## LOC100739508 glutathione S-transferase P-like in Sus scrofa

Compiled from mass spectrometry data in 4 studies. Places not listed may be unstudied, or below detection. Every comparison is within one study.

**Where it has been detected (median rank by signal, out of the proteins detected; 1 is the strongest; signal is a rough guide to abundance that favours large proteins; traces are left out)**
• pancreas; #230 of 6000 (1 study)
• lung; #1300 of 4600 (1 study)
• lung; #2000 of 6100 (1 study)
• lung upper lobe; #1800 of 2900 (1 study)
• lung lower lobe; #2000 of 3200 (1 study)